Clostridioides difficile Small ribosomal subunit protein uS15 (rpsO)

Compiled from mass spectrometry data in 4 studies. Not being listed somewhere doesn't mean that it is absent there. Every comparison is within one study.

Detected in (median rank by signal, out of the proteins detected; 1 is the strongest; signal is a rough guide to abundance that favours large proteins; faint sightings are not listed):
* cultured cells	#58 of 1600 (3 studies, 41 to 180)
* cultured cells (Clostridioides difficile with Agathobacter rectalis)	#230 of 1700 (1 study)

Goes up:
* co-culture with Bifidobacterium longum (separated by transwell membrane, 10 h) vs monoculture, in Clostridioides difficile ATCC 9689 cells grown in RCM medium in a transwell bottom chamber: 2.1× (n=4)